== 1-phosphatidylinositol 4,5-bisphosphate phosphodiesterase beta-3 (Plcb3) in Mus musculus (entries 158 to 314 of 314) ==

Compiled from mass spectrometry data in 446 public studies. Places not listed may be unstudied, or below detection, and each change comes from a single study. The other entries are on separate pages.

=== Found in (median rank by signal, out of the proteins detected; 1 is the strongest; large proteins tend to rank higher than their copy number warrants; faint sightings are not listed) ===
KP-1 cells: rank 2200 of 3600 (1 study)
pancreas: rank 3000 of 7000 (3 studies, 1500 to 4100)
peritoneal macrophages: rank 3000 of 6800 (1 study)
heart: rank 2500 of 4600 (9 studies, middle half 1700 to 2700)
spinal cord: rank 2700 of 5300 (2 studies, 1800 to 3600)
RAW264.7 cells: rank 2800 of 5300 (3 studies, 2300 to 2800)
cerebral cortex: rank 3100 of 6700 (6 studies, 2000 to 4400)
BMA3.1A7 cells: rank 2800 of 5500 (1 study)
quadriceps muscle: rank 2600 of 4700 (2 studies, 2400 to 2800)
brain: rank 3000 of 6000 (22 studies, middle half 2200 to 3300)
spinal cord stem cell cultures: rank 2700 of 4900 (1 study)
epididymal white adipose tissue: rank 2900 of 5500 (4 studies, 1800 to 3500)
hippocampus: rank 2900 of 5500 (16 studies, middle half 2700 to 3200)
astrocytes: rank 3200 of 6800 (2 studies, 2300 to 4100)
cortical cultures (Mus musculus with Human alphaherpesvirus 1): rank 2500 of 4100 (1 study)
late 1-cell embryo: rank 2800 of 5200 (2 studies, 2500 to 3200)
striatum: rank 3100 of 6100 (6 studies, 1900 to 4000)
Neuro-2a cells: rank 3400 of 7200 (2 studies, 2800 to 4000)
late 2-cell embryo: rank 2900 of 5200 (2 studies, 2600 to 3200)
alveolar type 2 cells: rank 2500 of 3700 (1 study)
peritoneal exudate cells: rank 2800 of 4700 (1 study)
immortalized bone marrow-derived macrophages: rank 3100 of 5700 (2 studies, 2800 to 3300)
submandibular gland: rank 2500 of 3600 (1 study)
cardiac outflow tract: rank 3300 of 6200 (1 study)
pancreatic islets: rank 3800 of 8500 (2 studies, 2200 to 5500)
fetal liver HSPCs: rank 2600 of 3800 (1 study)
circle of Willis: rank 2700 of 4000 (1 study)
bone marrow: rank 3700 of 7600 (2 studies, 3000 to 4400)
soleus muscle: rank 3000 of 5000 (3 studies, 2700 to 3400)
peritoneal mast cells: rank 2900 of 4700 (1 study)
hypothalamus: rank 3400 of 6300 (5 studies, 2600 to 3800)
IMG microglial cells: rank 3800 of 7700 (2 studies, 3700 to 3900)
left ventricle: rank 3000 of 4900 (3 studies, 1900 to 3800)
femur: rank 3500 of 6200 (1 study)
gonadal white adipocytes: rank 3900 of 7600 (1 study)
neuroblastoma tumor: rank 4100 of 8200 (2 studies, 2300 to 5800)
neocortex: rank 3200 of 5100 (1 study)
gastrocnemius muscle: rank 3100 of 4700 (2 studies, 2700 to 3500)
cortical neurons: rank 3200 of 4900 (1 study)
prefrontal cortex: rank 3600 of 6300 (2 studies, 3400 to 3800)
Th2 cells: rank 3900 of 7200 (2 studies, 3700 to 4100)
cytotoxic T cells: rank 3800 of 6800 (2 studies, 3700 to 3900)
Hoxb8 progenitor cells: rank 3200 of 4800 (1 study)
BV-2 cells: rank 3700 of 6200 (3 studies, 2500 to 3900)
cardiomyocytes: rank 3600 of 5800 (2 studies, 3400 to 3800)
MII oocytes: rank 3400 of 5200 (2 studies, 3200 to 3600)
kidney tubules: rank 3900 of 6600 (1 study)
hippocampal neurons: rank 4100 of 7300 (2 studies, 3500 to 4700)
forearm bone: rank 3800 of 6400 (1 study)
skeletal muscle: rank 3500 of 5200 (4 studies, 2300 to 4400)
AML cells: rank 3800 of 5600 (1 study)
blood myeloid cells: rank 4000 of 6000 (1 study)
hepatocytes: rank 4500 of 7100 (2 studies, 3900 to 5000)
round spermatids: rank 4600 of 7000 (1 study)
T cells: rank 4900 of 7400 (1 study)
B cells: rank 5200 of 7500 (1 study)
mammary xenograft tumor (Homo sapiens with Mus musculus): rank 5600 of 8300 (1 study)

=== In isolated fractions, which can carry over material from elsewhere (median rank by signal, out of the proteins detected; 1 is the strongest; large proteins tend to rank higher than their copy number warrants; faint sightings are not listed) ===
intestinal organoids, mitochondria: rank 120 of 2700 (1 study)
embryonic fibroblasts, chromatin gradient fraction 4: rank 140 of 1900 (1 study)
brain endothelial cells, extracellular vesicles: rank 250 of 4900 (1 study)
small intestine, extracellular vesicles: rank 140 of 900 (1 study)
dermal microvascular endothelial cells, extracellular vesicles: rank 320 of 3300 (1 study)
bone marrow neutrophils, neutrophil extracellular traps (Mus musculus with SFTS virus): rank 460 of 4200 (1 study)
TKE2 cells, extracellular vesicles: rank 270 of 1200 (1 study)
embryonic fibroblasts, culture medium: rank 300 of 1000 (1 study)
brain and spinal cord, myelin: rank 690 of 4400 (1 study)
T-cell blasts, T-cell immunological synaptosomes: rank 640 of 3300 (1 study)
embryonic stem cells, nucleus: rank 730 of 4200 (1 study)
intestine, integral membranes: rank 530 of 1900 (1 study)
C2C12 cells, cytoplasm: rank 1100 of 6900 (1 study)
brain, membranes: rank 930 of 4300 (2 studies, 810 to 1100)
bone marrow neutrophils, neutrophil extracellular traps: rank 1100 of 4600 (1 study)
embryonic stem cells, nuclear extract: rank 1000 of 3800 (1 study)
primary myoblasts, cytoplasm: rank 1000 of 3800 (1 study)
heart left ventricle, soluble fraction: rank 1500 of 5500 (1 study)
small intestinal epithelial cells, cytosol: rank 1400 of 4900 (1 study)
cerebral cortex, synaptoneurosomes: rank 1900 of 8600 (1 study)

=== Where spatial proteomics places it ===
plasma membrane (UniProt gives cytoplasm and membrane): E14TG2a cells

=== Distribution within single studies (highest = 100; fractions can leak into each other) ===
mesangial cells 100, glomerular endothelial cells 81, podocytes 12
blastocyst 100, late 1-cell embryo 35, morula 35, late 2-cell embryo 34, down to MII oocytes 24
cultured microglia 100, microglia 84, BV-2 cells 39
cerebellum 100, hippocampus 35, cerebral cortex 30
small intestine 100, large intestine 47, lung 41, stomach 28, down to bone marrow 13
dorsal root ganglion 100, sciatic nerve 94, paw skin 44, dorsal spinal cord 27
cerebellum 100, olfactory bulb 33, septum 31, hippocampus 30, down to striatum 25
fractions of 4T1 cells: motile vesicles 100, small extracellular vesicles 76, large extracellular vesicles 56, blebbisomes 35, down to 2800 g pellet 35

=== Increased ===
TLR9 ligand added vs none, in wild-type B cells stimulated with anti-IgM and anti-CD40 [splenic CD23+ B cells from mice, purified and stimulated in vitro]: 1.6-fold (n=4)
TLR9 ligand added vs none, in Rock1 knockout B cells stimulated with anti-IgM and anti-CD40 [splenic CD23+ B cells from mice, purified and stimulated in vitro]: 1.7-fold (n=4)
blastocyst vs full-grown oocyte [blastocysts from C57BL/6J female x PWK/PhJ male mice, cultured in vitro from 8-cell embryos vs full-grown oocytes of C57BL/6J female mice]: 95-fold (n=2)
Fa2h knockout vs wild type, at 13 months of age [myelin purified from brains of mice]: 1.6-fold (n=3)
DSS colitis day 10 vs healthy [decellularized extracellular matrix of colon from mice]: 2.1-fold (n=5)
DSS colitis day 80 vs healthy [decellularized extracellular matrix of colon from mice]: 2.9-fold (n=5)
lysolecithin lesion at 7 dpi vs no injection [corpus callosum of mice]: 1.6-fold (n=4)
lysolecithin lesion at 14 dpi vs no injection [corpus callosum of mice]: 1.7-fold (n=5)
wild-type LSD1 rescue vs Lsd1 knockout [mouse CCE embryonic stem cells]: 1.4-fold (n=4)
differentiated enterocyte-like state (Wnt inhibition with IWP-2) vs crypt-like state (Wnt stimulation with CHIR99021) [mini-gut organoids grown from mouse Lgr5+ intestinal stem cells in Matrigel]: 2.1-fold (n=3)
differentiated enterocyte-like state (Wnt inhibition with IWP-2) vs crypt-like state (Wnt stimulation with CHIR99021) [culture medium of mini-gut organoids grown from mouse Lgr5+ intestinal stem cells]: 2-fold (n=2)
differentiated (Wnt inhibition, IWP-2) vs crypt-like (Wnt stimulation, CHIR99021) [mini-gut organoids grown in Matrigel from mouse Lgr5+ intestinal stem cells]: 2.1-fold (n=3)
Neisseria OMVs (50 µg/mL, 24 h) vs PBS [mouse macrophages in culture]: 2.4-fold (n=3)
LPS (100 ng/ml, 24 h) vs untrained [macrophages differentiated in culture from mouse Hoxb8 progenitors with M-CSF]: 1.5-fold (n=4)
round spermatids vs late diplotene spermatocytes [sorted male germ cells from mouse testis]: 4.5-fold (n=3)
early diplotene vs late pachytene spermatocytes [sorted male germ cells from mouse testis]: 5.9-fold (n=3)

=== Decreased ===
trametinib plus nintedanib (7 days) vs untreated [secreted proteins in concentrated culture supernatant of mouse 9091 pancreatic cancer cells]: 2-fold (n=3)
LPS (24 h) vs untreated, wild type [bone marrow-derived macrophages from mice]: 2.9-fold (n=3)
wild-type C. rodentium-attached cells (6 dpi) vs uninfected [EpCAM+ colonic epithelial cells sorted from distal colon of C57BL/6 mice]: 1.5-fold (n=3)
CRM12 C. rodentium-attached cells (6 dpi) vs uninfected [EpCAM+ colonic epithelial cells sorted from distal colon of C57BL/6 mice]: 1.7-fold (n=3)
ZNG1 mutant vs wild type, both with Beng50 [cultured mouse cells with mutant ZNG1 vs cultured mouse cells with wild-type ZNG1]: 1.8-fold (n=4)
CYLD-deficient vs wild-type, day 4 of reprogramming [mouse embryonic fibroblasts and early iPSC colonies during reprogramming with Yamanaka factors]: 2-fold (n=3)
48 h of epiblast-like cell induction vs untreated [mouse embryonic stem cells (E14TG2a) differentiated towards epiblast-like cells]: 1.9-fold (n=4)
72 h of epiblast-like cell induction vs untreated [mouse embryonic stem cells (E14TG2a) differentiated towards epiblast-like cells]: 1.9-fold (n=4)
epiblast-like stem cells (72 h) vs 2iL ground state [mouse E14Tg2a embryonic stem cells]: 2.1-fold (n=3)
2iL to serum/LIF for 1 day vs 2iL [mouse E14Tg2a embryonic stem cells]: 1.8-fold (n=3)
2iL to serum/LIF for 3 days vs 2iL [mouse E14Tg2a embryonic stem cells]: 1.7-fold (n=3)
Lsd1 knockout vs wild type [mouse CCE embryonic stem cells]: 1.3-fold (n=4)
epiblast-like cells (48 h differentiation) vs naive embryonic stem cells, both wild type [epiblast-like cells differentiated for 48 h from mouse J1 embryonic stem cells vs naive mouse J1 embryonic stem cells cultured in 2i/LIF]: 2-fold (n=3)
48 h vs 0 h [mouse embryonic stem cell-derived gastruloids]: 1.9-fold (n=3)
72 h vs 0 h [mouse embryonic stem cell-derived gastruloids]: 1.8-fold (n=3)
96 h vs 0 h [mouse embryonic stem cell-derived gastruloids]: 2.4-fold (n=3)
120 h vs 0 h [mouse embryonic stem cell-derived gastruloids]: 1.6-fold (n=3)
day 4 neutrophils vs day 0 progenitors, control cells [neutrophils differentiated from mouse Hoxb8 cells for 4 days vs mouse Hoxb8 cell-derived progenitors, before differentiation]: 1.6-fold (n=3)
osmotic stress (sucrose 450 mosm/L, 24 h) vs control medium, both mock transfected [mouse embryonic fibroblast (MEF) cells]: 1.7-fold (n=5)
osmotic stress (sucrose 450 mosm/L, 24 h) vs control medium, both Bpgm knockdown [mouse embryonic fibroblast (MEF) cells]: 1.7-fold (n=5)
APP NL-G-F knock-in vs wild type, 12 months old [CD11b-positive microglia isolated from cerebrum of mice]: 2.7-fold (n=3)
postnatal day 15 vs day 10 [oocytes isolated from mouse ovaries]: 2.3-fold (n=6)
24 h 2D culture of primary hepatocytes vs whole liver [primary hepatocytes isolated from liver of adult male C57BL/6NTac mice and 2D-cultured vs liver of adult male C57BL/6NTac mice]: quantified only in Liver (n=8)
early pachytene vs zygotene spermatocytes [sorted male germ cells from mouse testis]: 2-fold (n=3)

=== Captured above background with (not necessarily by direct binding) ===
Advillin-Cre TurboID vs Cre-negative control, both given biotin water [streptavidin pull-downs from plantar paw skin of adult mice fed biotin water]: quantified only in TurboID peripheral terminals (n=9)
B2 SINE 5' fragment RNA pull-down vs biotin-only pull-down [sciatic nerve axoplasm of mice, pulled down with biotinylated RNA]: 3.2-fold (n=3)

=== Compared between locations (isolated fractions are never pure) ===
MoVes vs large EVs [extracellular vesicles from mouse 4T1 breast cancer cells]: 1.5-fold higher (n=3)
isolated brain endothelial cells vs full brain tissue [Mus musculus]: 2.9-fold higher (n=4)
cerebellum vs frontal cortex [Mus musculus]: 3.7-fold higher (n=8)
secretory progenitors and deep crypt secretory cells vs stem cells [Mus musculus]: 4.3-fold lower (n=3)
dorsal spinal cord vs dorsal root ganglia [Mus musculus]: 3.6-fold lower (n=6)
BFP-positive vs reporter-negative cells [FACS-sorted cells from mouse embryonic stem cell-derived gastruloids]: 3.2-fold higher (n=3)
RFP-positive vs reporter-negative cells [FACS-sorted cells from mouse embryonic stem cell-derived gastruloids]: 2.1-fold higher (n=3)
lung vs liver, ZT7 [Mus musculus nuclear extract]: 5.3-fold higher (n=3)
lung vs liver, ZT10 [Mus musculus nuclear extract]: 3.8-fold higher (n=3)
nucleus vs whole cell input [mouse neural stem cells]: 1.5-fold higher (n=4)
podocytes vs endothelial cells [Mus musculus]: 6.7-fold lower (n=5)
TIS vs parental cell lysate [Mus musculus T-cell blasts]: 4.5-fold higher (n=3)
exosomes vs parental cell lysate [Mus musculus T-cell blasts]: 1.8-fold higher (n=3)

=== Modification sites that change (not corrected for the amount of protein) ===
S1009 phosphorylation (P51432): 32 °C vs 37 °C, both in 350 mOsm/l medium [quiescent primary lung fibroblasts from mice, grown to confluence in culture]: 1.9-fold higher (n=2)
S1105 phosphorylation (P51432): insulin (100 nM, 10 min) vs no insulin, in MPQ-treated cells [mouse 3T3-L1 adipocytes differentiated in culture]: 1.6-fold lower (n=4)
S1105 phosphorylation (P51432): chronic insulin vs untreated, both insulin-stimulated [mouse 3T3-L1 adipocytes differentiated in culture]: 2.1-fold lower (n=4)
S1105 phosphorylation (P51432): EPO vs untreated, wild-type JAK2 [mouse Ba/F3 pro-B cells expressing JAK2]: 2.7-fold higher (n=4)
S1105 phosphorylation (P51432): 4OHT induction of cRAF-ErT2 (2 h) vs non-induced, both with DMSO [Erk1-knockout, Erk2-null mouse embryonic stem cells expressing analogue-sensitive Erk2 Q103A and inducible cRAF-ErT2]: 2-fold higher (n=3)
S1105 phosphorylation (P51432): 1-NM-PP1 vs DMSO pretreatment, both with 4OHT induction [Erk1-knockout, Erk2-null mouse embryonic stem cells expressing analogue-sensitive Erk2 Q103A and inducible cRAF-ErT2]: 2.6-fold lower (n=3)
S537 phosphorylation (P51432): dexamethasone vs untreated, both insulin-stimulated [mouse 3T3-L1 adipocytes differentiated in culture]: 2.5-fold higher (n=4)
S537 phosphorylation (P51432): dexamethasone vs untreated, both unstimulated [mouse 3T3-L1 adipocytes differentiated in culture]: 2.2-fold higher (n=4)
S537 phosphorylation (P51432): HBSS starvation (1 h) vs fed DMEM, in ULK1-re-expressing cells [ULK1/ULK2 double knockout mouse embryonic fibroblasts]: 1.6-fold lower (n=5)
S537 phosphorylation (P51432): 450 mOsm/l medium vs 350 mOsm/l control, both at 37 °C [quiescent primary lung fibroblasts from mice, grown to confluence in culture]: 1.4-fold lower (n=2)
S537 phosphorylation (P51432): 32 °C vs 37 °C, both in 350 mOsm/l medium [quiescent primary lung fibroblasts from mice, grown to confluence in culture]: 1.6-fold lower (n=2)
S537 phosphorylation (P51432): day 3 vs day 1 after plating, Erk1 R84H [mouse NIH3T3 cell clones stably expressing human Erk1]: 3-fold higher (n=3)
S537 phosphorylation (P51432): day 3 vs day 1 after plating, Erk1 R84S [mouse NIH3T3 cell clones stably expressing human Erk1]: 3-fold higher (n=3)
S542 phosphorylation (P51432): 24 h of epiblast-like cell induction vs untreated [mouse embryonic stem cells (E14TG2a) differentiated towards epiblast-like cells]: 12-fold lower (n=4)
S542 phosphorylation (P51432): 72 h of epiblast-like cell induction vs untreated [mouse embryonic stem cells (E14TG2a) differentiated towards epiblast-like cells]: 5.5-fold lower (n=4)
Y1031 phosphotyrosine (P51432): Fgfr2 lacking exon 18 vs full-length Fgfr2 [mouse NMuMG mammary epithelial cells stably expressing the indicated construct]: 2.2-fold higher (n=3)